# MES6 Putative methylesterase 6 in Arabidopsis thaliana

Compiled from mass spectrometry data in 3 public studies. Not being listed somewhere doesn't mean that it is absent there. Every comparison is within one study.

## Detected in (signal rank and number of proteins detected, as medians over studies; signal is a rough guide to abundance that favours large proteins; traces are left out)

- seed  no. 1100 of 7800 (1 study)
- dry seed  no. 1100 of 2800 (1 study)

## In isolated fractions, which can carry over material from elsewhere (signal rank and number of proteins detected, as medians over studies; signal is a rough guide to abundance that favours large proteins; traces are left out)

- seed, monosomes  no. 840 of 6300 (1 study)
- seed, polysomes  no. 1300 of 6400 (1 study)

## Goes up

- Cvi-0 vs Col-0, imbibed seeds, monosomal fraction — seeds of Arabidopsis thaliana accession Cvi-0 vs seeds of Arabidopsis thaliana accession Col-0 — 2.4x (n=3)
- Cvi-0 vs Col-0, imbibed seeds, polysomal fraction — seeds of Arabidopsis thaliana accession Cvi-0 vs seeds of Arabidopsis thaliana accession Col-0 — 1.9x (n=3)